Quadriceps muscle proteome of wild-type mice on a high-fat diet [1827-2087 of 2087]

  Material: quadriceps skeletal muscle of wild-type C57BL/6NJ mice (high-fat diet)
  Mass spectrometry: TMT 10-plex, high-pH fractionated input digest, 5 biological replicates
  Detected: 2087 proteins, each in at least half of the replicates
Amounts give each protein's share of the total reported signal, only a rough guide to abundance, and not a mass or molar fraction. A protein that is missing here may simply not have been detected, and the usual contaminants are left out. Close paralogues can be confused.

rank	gene	accession	protein	amount (ppm)
1827	Flnb	Q80X90	Filamin-B	20
1828	Eif4ebp1	Q60876	Eukaryotic translation initiation factor 4E-binding protein 1	20
1829	Gls	D3Z7P3	Glutaminase kidney isoform, mitochondrial	20
1830	Hif1an	Q8BLR9	Hypoxia-inducible factor 1-alpha inhibitor	20
1831	Kcmf1	Q80UY2	E3 ubiquitin-protein ligase KCMF1	19
1832	Sbk2	P0C5K1	Serine/threonine-protein kinase SBK2	19
1833	Kcnj11	Q61743	ATP-sensitive inward rectifier potassium channel 11	19
1834	Ppp1r2	Q9DCL8	Protein phosphatase inhibitor 2	19
1835	Rcc1	Q8VE37	Regulator of chromosome condensation	19
1836	Atp5a1	D3Z6F5	ATP synthase subunit alpha	19
1837	Mcee	Q9D1I5	Methylmalonyl-CoA epimerase, mitochondrial	19
1838	Ca4	Q64444	Carbonic anhydrase 4	19
1839	Lrg1	Q91XL1	Leucine-rich HEV glycoprotein	19
1840	Pcm1	Q9R0L6	Pericentriolar material 1 protein	19
1841	Ddah1	D3YU15	N(G),N(G)-dimethylarginine dimethylaminohydrolase 1	19
1842	Tppp	Q7TQD2	Tubulin polymerization-promoting protein	19
1843	Nmral1	D3YU12	NmrA-like family domain-containing protein 1	19
1844	Dpt	Q9QZZ6	Dermatopontin	19
1845	Txndc5	E9PXX7	Thioredoxin domain-containing protein 5	19
1846	Slc27a4	Q91VE0	Long-chain fatty acid transport protein 4	19
1847	Edc4	A0A0R4J1Q0	Enhancer of mRNA-decapping protein 4	19
1848	Emc8	O70378	ER membrane protein complex subunit 8	19
1849	Mbp	P04370	Myelin basic protein	19
1850	Ptges3l	A2A4P4	Predicted gene, 27029	18
1851	Tbc1d17	Q8BYH7	TBC1 domain family member 17	18
1852	Acp1	Q561M1	Acp1 protein	18
1853	Cp	G3X8Q5	Ceruloplasmin	18
1854	Rbm3	Q8BG13	RNA-binding protein 3	18
1855	Vtn	P29788	Vitronectin	18
1856	Rcsd1	Q3UZA1	CapZ-interacting protein	18
1857	Septin11	Q8C1B7	Septin-11	18
1858	Pnpt1	Q8K1R3	Polyribonucleotide nucleotidyltransferase 1, mitochondrial	18
1859	Mrpl53	Q9D1H8	Large ribosomal subunit protein mL53	18
1860	Ppp6r3	G5E8R4	Serine/threonine-protein phosphatase 6 regulatory subunit 3	18
1861	Smpdl3a	P70158	Cyclic GMP-AMP phosphodiesterase SMPDL3A	18
1862	Ddx19b	Q8BZY3	DEAD (Asp-Glu-Ala-Asp) box polypeptide 19b	18
1863	Ddx17	Q3TU25	Probable ATP-dependent RNA helicase DDX17	18
1864	Ndufaf2	Q59J78	NADH dehydrogenase [ubiquinone] 1 alpha subcomplex assembly factor 2	18
1865	Abi3bp	A0A338P6W9	ABI gene family, member 3 (NESH)-binding protein	17
1866	Spag9	Q58A65	C-Jun-amino-terminal kinase-interacting protein 4	17
1867	Hars2	G5E823	Histidine--tRNA ligase, mitochondrial	17
1868	Rps27	Q6ZWU9	Small ribosomal subunit protein eS27	17
1869	Capza1	P47753	F-actin-capping protein subunit alpha-1	17
1870	Micos10	Q7TNS2	MICOS complex subunit Mic10	17
1871	Hbb-b1	P02088	Hemoglobin subunit beta-1	17
1872	Kyat1	Q8BTY1	Kynurenine--oxoglutarate transaminase 1	17
1873	Pnpla7	A2AJ88	Patatin-like phospholipase domain-containing protein 7	17
1874	Mmab	Q9D273	Corrinoid adenosyltransferase MMAB	17
1875	Gss	P51855	Glutathione synthetase	17
1876	Pea15	Q62048	Astrocytic phosphoprotein PEA-15	17
1877	Snrnp200	Q6P4T2	U5 small nuclear ribonucleoprotein 200 kDa helicase	17
1878	Gm1614	A0A087WR45	Proline-rich basic protein 1	17
1879	Hspa12a	Q8K0U4	Heat shock 70 kDa protein 12A	16
1880	Acy1	A0A0R4J050	Aminoacylase-1	16
1881	Tcof1	H3BIX0	Treacle protein	16
1882	Lyrm4	Q8K215	LYR motif-containing protein 4	16
1883	Utrn	E9Q6R7	Utrophin	16
1884	Mgst3	Q9CPU4	Glutathione S-transferase 3, mitochondrial	16
1885	Chmp5	Q9D7S9	Charged multivesicular body protein 5	16
1886	Gsk3a	Q2NL51	Glycogen synthase kinase-3 alpha	16
1887	Gfer	A0A3Q4EGL6	Sulfhydryl oxidase	16
1888	Ctsa	G3X8T3	Carboxypeptidase	16
1889	Eif3b	Q8JZQ9	Eukaryotic translation initiation factor 3 subunit B	16
1890	Evpl	Q9D952	Envoplakin	15
1891	Appl1	Q8K3H0	DCC-interacting protein 13-alpha	15
1892	Ckap4	Q8BMK4	Cytoskeleton-associated protein 4	15
1893	Tmx1	Q8VBT0	Thioredoxin-related transmembrane protein 1	15
1894	Rab11b	P46638	Ras-related protein Rab-11B	15
1895	Abcf3	Q8K268	ATP-binding cassette sub-family F member 3	15
1896	Mrpl51	Q9CPY1	Large ribosomal subunit protein mL51	15
1897	Tor1aip1	Q921T2	Torsin-1A-interacting protein 1	15
1898	Mlf1	Q9QWV4	Myeloid leukemia factor 1	15
1899	Hbs1l	Q3TGM7	HBS1-like protein	15
1900	Pgam5	Q8BX10	Serine/threonine-protein phosphatase PGAM5, mitochondrial	15
1901	Pcyt1a	P49586	Choline-phosphate cytidylyltransferase A	15
1902	Echdc2	F6Z5N5	Enoyl-CoA hydratase domain-containing protein 2, mitochondrial	15
1903	Cpne3	Q8BT60	Copine-3	15
1904	Serac1	Q3U213	Protein SERAC1	15
1905	Stx4	P70452	Syntaxin-4	15
1906	Fam136a	Q9CR98	Protein FAM136A	14
1907	H2ac25	Q8BFU2	Histone H2A type 3	14
1908	Lactb2	Q99KR3	Endoribonuclease LACTB2	14
1909	Crkl	P47941	Crk-like protein	14
1910	Ivns1abp	Q920Q8	Influenza virus NS1A-binding protein homolog	14
1911	Akt1s1	Q9D1F4	Proline-rich AKT1 substrate 1	14
1912	Gnl1	P36916	Guanine nucleotide-binding protein-like 1	14
1913	Numb	Q9QZS3	Protein numb homolog	14
1914	Nme1	P15532	Nucleoside diphosphate kinase A	14
1915	Esyt2	Q3TZZ7	Extended synaptotagmin-2	14
1916	Ddx21	Q9JIK5	Nucleolar RNA helicase 2	14
1917	Slc30a9	Q5IRJ6	Proton-coupled zinc antiporter SLC30A9, mitochondrial	14
1918	Stoml2	Q99JB2	Stomatin-like protein 2, mitochondrial	14
1919	Fndc1	E9Q043	Fibronectin type III domain-containing 1	14
1920	1110004F10Rik	D6RI64	RIKEN cDNA 1110004F10 gene	14
1921	Ctnnd1	E9Q906	Catenin delta-1	14
1922	Asb13	Q8VBX0	Ankyrin repeat and SOCS box protein 13	14
1923	Grcc10	O35127	Protein C10	14
1924	Lrrc39	Q8BGI7	Leucine-rich repeat-containing protein 39	14
1925	Prpsap2	Q8R574	Phosphoribosyl pyrophosphate synthase-associated protein 2	13
1926	Rpn2	A2ACG7	Dolichyl-diphosphooligosaccharide--protein glycosyltransferase subunit 2	13
1927	Lbr	Q3U9G9	Delta(14)-sterol reductase LBR	13
1928	Tmem233	A0A0A0MQE1	Transmembrane protein 233	13
1929	Erh	G3UW85	Enhancer of rudimentary homolog	13
1930	Syne2	Q6ZWQ0	Nesprin-2	13
1931	Slc12a2	E9QM38	Solute carrier family 12 member 2	13
1932	Aspscr1	Q8VBT9	Tether containing UBX domain for GLUT4	13
1933	Ap2a2	P17427	AP-2 complex subunit alpha-2	13
1934	Ddx46	Q569Z5	Probable ATP-dependent RNA helicase DDX46	13
1935	Mapkapk3	Q3UMW7	MAP kinase-activated protein kinase 3	13
1936	Clic4	Q9QYB1	Chloride intracellular channel protein 4	13
1937	Hspbp1	Q99P31	Hsp70-binding protein 1	13
1938	Mia3	Q8BI84	Transport and Golgi organization protein 1 homolog	13
1939	Ccdc124	Q9D8X2	Coiled-coil domain-containing protein 124	12
1940	Git1	Q68FF6	ARF GTPase-activating protein GIT1	12
1941	Dip2c	E9PWR4	Disco-interacting protein 2 homolog C	12
1942	Mob1b	Q8BPB0	MOB kinase activator 1B	12
1943	Slc3a2	P10852	Amino acid transporter heavy chain SLC3A2	12
1944	Hnrnpr	Q8VHM5	Heterogeneous nuclear ribonucleoprotein R	12
1945	Clta	Q6PFA2	Clathrin light chain	12
1946	Chmp2b	A0A338P7L8	Charged multivesicular body protein 2b	12
1947	Kpna4	O35343	Importin subunit alpha-3	12
1948	Plin5	Q8BVZ1	Perilipin-5	12
1949	Jmy	Q9QXM1	Junction-mediating and -regulatory protein	12
1950	Clpp	O88696	ATP-dependent Clp protease proteolytic subunit, mitochondrial	12
1951	Slc16a1	P53986	Monocarboxylate transporter 1	11
1952	Grpel1	Q99LP6	GrpE protein homolog 1, mitochondrial	11
1953	Erp29	P57759	Endoplasmic reticulum resident protein 29	11
1954	Rabgef1	Q9JM13	Rab5 GDP/GTP exchange factor	11
1955	Ube2g2	P60605	Ubiquitin-conjugating enzyme E2 G2	11
1956	Mrpl1	Q99N96	Large ribosomal subunit protein uL1m	11
1957	Mri1	F6YY88	Methylthioribose-1-phosphate isomerase	11
1958	Thumpd1	Q99J36	THUMP domain-containing protein 1	11
1959	Anp32b	Q9EST5	Acidic leucine-rich nuclear phosphoprotein 32 family member B	11
1960	Mtfr1l	Q9CWE0	Mitochondrial fission regulator 1-like	11
1961	Ppp1ca	P62137	Serine/threonine-protein phosphatase PP1-alpha catalytic subunit	11
1962	Lamtor1	Q9CQ22	Ragulator complex protein LAMTOR1	11
1963	Abca7	E9Q6G4	ATP-binding cassette sub-family A member 7	11
1964	Chchd2	Q9D1L0	Coiled-coil-helix-coiled-coil-helix domain-containing protein 2	10
1965	Podn	Q6P3D8	Podn protein	10
1966	Lman1	Q9D0F3	Protein ERGIC-53	10
1967	Rbmx	A2AFI3	RNA-binding motif protein, X chromosome	10
1968	Usp2	O88623	Ubiquitin carboxyl-terminal hydrolase 2	10
1969	Cma1	A4QPC5	Chymase	10
1970	Znfx1	A2A5R6	NFX1-type zinc finger-containing protein 1	10
1971	Supv3l1	Q80YD1	ATP-dependent RNA helicase SUPV3L1, mitochondrial	10
1972	Ufsp2	Q99K23	Ufm1-specific protease 2	10
1973	Retreg1	Q8VE91	Reticulophagy regulator 1	10
1974	Tmem126a	Q9D8Y1	Transmembrane protein 126A	10
1975	Babam1	Q3UI43	BRISC and BRCA1-A complex member 1	9.9
1976	Glg1	F8WHM5	Golgi apparatus protein 1	9.7
1977	Ambp	Q07456	Protein AMBP	9.7
1978	Top2b	Q64511	DNA topoisomerase 2-beta	9.7
1979	Clcc1	A2AEM2	Chloride channel CLIC-like protein 1	9.7
1980	Wdr61	Q8BVQ0	WD repeat-containing protein 61	9.5
1981	Mrrf	Q9D6S7	Ribosome-recycling factor, mitochondrial	9.5
1982	Ap1b1	Q5SVG5	AP complex subunit beta	9.5
1983	Gna13	P27601	Guanine nucleotide-binding protein subunit alpha-13	9.4
1984	Pex19	Q8VCI5	Peroxisomal biogenesis factor 19	9.4
1985	Zfyve19	Q4KL52	Abscission/NoCut checkpoint regulator	9.3
1986	Ppp2cb	P62715	Serine/threonine-protein phosphatase 2A catalytic subunit beta isoform	9.2
1987	Copb2	O55029	Coatomer subunit beta'	9
1988	Ctsh	P49935	Pro-cathepsin H	9
1989	Zmpste24	Q80W54	CAAX prenyl protease 1 homolog	8.9
1990	Ppp2r5d	Q91V89	Serine/threonine-protein phosphatase 2A 56 kDa regulatory subunit	8.9
1991	Pabpc1	P29341	Polyadenylate-binding protein 1	8.8
1992	Ranbp2	Q9ERU9	E3 SUMO-protein ligase RanBP2	8.7
1993	Map7d1	A2AJI0	MAP7 domain-containing protein 1	8.7
1994	Szrd1	A2AA85	SUZ domain-containing protein 1	8.6
1995	Denr	Q9CQJ6	Density-regulated protein	8.6
1996	Epb4.1	A2A842	Protein 4.1	8.3
1997	Nras	P08556	GTPase NRas	8.3
1998	Ces1b	D3Z5G7	Carboxylic ester hydrolase	8.2
1999	Igkv3-2	P01655	Ig kappa chain V-III region PC 7132	8.1
2000	Cdc34	A0A1W2P7U1	Ubiquitin-conjugating enzyme E2 R1	8.1
2001	Mrps7	Q80X85	Small ribosomal subunit protein uS7m	8
2002	Gbp2	Q9Z0E6	Guanylate-binding protein 2	7.9
2003	Ybx1	P62960	Y-box-binding protein 1	7.6
2004	Ddx39a	Q8VDW0	ATP-dependent RNA helicase DDX39A	7.3
2005	Itgam	Q3U1U4	Predicted gene, 49368	7.3
2006	Hmga1	P17095	High mobility group protein HMG-I/HMG-Y	7.3
2007	Tbc1d9b	Q5SVR0	TBC1 domain family member 9B	7.3
2008	Ddx6	P54823	Probable ATP-dependent RNA helicase DDX6	7.2
2009	Upf1	Q9EPU0	Regulator of nonsense transcripts 1	7
2010	Myo18b	E9PV66	Myosin XVIIIb	7
2011	Gtf2i	Q3UHU8	General transcription factor II-I	6.9
2012	Ampd2	Q9DBT5	AMP deaminase 2	6.8
2013	Sltm	Q8CH25	SAFB-like transcription modulator	6.8
2014	QNG1	G3X8U3	Queuosine 5'-phosphate N-glycosylase/hydrolase	6.7
2015	Srprb	P47758	Signal recognition particle receptor subunit beta	6.7
2016	Prorsd1	Q9D820	Prolyl-tRNA synthetase associated domain-containing protein 1	6.7
2017	Acin1	F6RJ39	Apoptotic chromatin condensation inducer in the nucleus	6.6
2018	Stim1	A0A1B0GRA5	Stromal interaction molecule 1	6.6
2019	Kank3	Q9Z1P7	KN motif and ankyrin repeat domain-containing protein 3	6.5
2020	Slc25a46	A0A3Q4L2U5	Solute carrier family 25 member 46	6.4
2021	Strn	O55106	Striatin	6.4
2022	Egln1	Q91YE3	Egl nine homolog 1	6.3
2023	Rock2	P70336	Rho-associated protein kinase 2	6.3
2024	Marcks	P26645	Myristoylated alanine-rich C-kinase substrate	6.2
2025	Smu1	Q3UKJ7	WD40 repeat-containing protein SMU1	6.1
2026	Ywhaq	P68254	14-3-3 protein theta	6.1
2027	Raly	Q64012	RNA-binding protein Raly	5.9
2028	Selenop	P70274	Selenoprotein P	5.8
2029	Plpp7	Q91WB2	Inactive phospholipid phosphatase 7	5.5
2030	Rab35	Q6PHN9	Ras-related protein Rab-35	5.5
2031	Otud4	B2RRE7	OTU domain-containing protein 4	5.4
2032	Tbc1d22a	A0A2R8W718	TBC1 domain family member 22A	5.3
2033	Skic2	Q6NZR5	Superkiller complex protein 2	5.3
2034	Ppm1f	Q8CGA0	Protein phosphatase 1F	5
2035	Mrps30	Q9D0G0	Large ribosomal subunit protein mL65	4.8
2036	Ablim1	E9Q9C7	Actin-binding LIM protein 1	4.8
2037	2900026A02Rik	A0A1D5RLN6	RIKEN cDNA 2900026A02 gene	4.8
2038	Dap	A0A087WR57	Death-associated protein 1	4.7
2039	Epm2aip1	Q8VEH5	EPM2A-interacting protein 1	4.6
2040	Rsrc2	S4R1Z8	Arginine/serine-rich coiled-coil protein 2	4.6
2041	Mark3	Q03141	MAP/microtubule affinity-regulating kinase 3	4.6
2042	Lmod2	Q3UHZ5	Leiomodin-2	4.5
2043	Hba	P01942	Hemoglobin subunit alpha	4.1
2044	Gde1	Q9JL56	Glycerophosphodiester phosphodiesterase 1	4.1
2045	Fxr2	Q6P5B5	Fragile X mental retardation syndrome-related protein 2	4
2046	Myh7b	A2AQP0	Myosin-7B	4
2047	Ambra1	A2AH22	Activating molecule in BECN1-regulated autophagy protein 1	3.9
2048	Wdr26	E0CYH4	WD repeat-containing protein 26	3.9
2049	Tcea1	E9PYD5	Transcription elongation factor A protein 1	3.9
2050	Gm17087	V9GXQ2	Predicted gene 17087	3.9
2051	Mylpf	F6ULR7	Myosin regulatory light chain 2, skeletal muscle isoform	3.8
2052	Birc6	O88738	Dual E2 ubiquitin-conjugating enzyme/E3 ubiquitin-protein ligase BIRC6	3.7
2053	Cep170	Q6A065	Centrosomal protein of 170 kDa	3.5
2054	Ppp1r1a	Q9ERT9	Protein phosphatase 1 regulatory subunit 1A	3.5
2055	Rab15	Q3TYH2	Ras-related protein Rab-15	3.5
2056	Luzp1	Q8R4U7	Leucine zipper protein 1	3.5
2057	Myh14	Q6URW6	Myosin-14	3.3
2058	Fxyd1	Q9Z239	Phospholemman	3.2
2059	Ppp6r1	Q7TSI3	Serine/threonine-protein phosphatase 6 regulatory subunit 1	3
2060	Myh6	Q02566	Myosin-6	2.9
2061	Lemd2	Q6DVA0	LEM domain-containing protein 2	2.9
2062	Rtn4	Q99P72	Reticulon-4	2.8
2063	Eef1d	Q80T06	Elongation factor 1-delta	2.8
2064	Ppm1j	Q149T7	Protein phosphatase 1J	2.7
2065	Pabpc6	Q9D4E6	Polyadenylate-binding protein	2.6
2066	Lsmem1	Q3UQS2	Leucine-rich single-pass membrane protein 1	2.5
2067	Sync	Q9EPM5	Syncoilin	2.4
2068	Jup	Q02257	Junction plakoglobin	2.4
2069	Man2b1	O09159	Lysosomal alpha-mannosidase	2.4
2070	Tom1l2	Q5SRX1	TOM1-like protein 2	2.4
2071	Fbxo6	Q9QZN4	F-box only protein 6	2.4
2072	Ube2r2	Q6ZWZ2	Ubiquitin-conjugating enzyme E2 R2	2.3
2073	2310061I04Rik	B8JJ69	RIKEN cDNA 2310061I04 gene	2.3
2074	Spnb4	E9PX29	Spectrin beta chain	2.3
2075	Stard10	E9PVP0	START domain-containing protein 10	2.3
2076	Thrap3	Q569Z6	Thyroid hormone receptor-associated protein 3	2.2
2077	Pank1	Q8K4K6	Pantothenate kinase 1	2.1
2078	Sf3b1	G5E866	Splicing factor 3B subunit 1	2
2079	Rab14	Q91V41	Ras-related protein Rab-14	1.9
2080	Slc25a31	Q3V132	ADP/ATP translocase 4	1.8
2081	Myh10	Q5SV64	Myosin-10	1.6
2082	Gnai2	P08752	Guanine nucleotide-binding protein G(i) subunit alpha-2	1.6
2083	Add3	Q9QYB5	Gamma-adducin	1.4
2084	Fgf1	P61148	Fibroblast growth factor 1	1.4
2085	Ndufaf1	A2AQ17	Complex I intermediate-associated protein 30, mitochondrial	1.3
2086	Dnase1l1	Q9D7J6	Deoxyribonuclease-1-like 1	1.3
2087	Xpo1	Q6P5F9	Exportin-1	1.2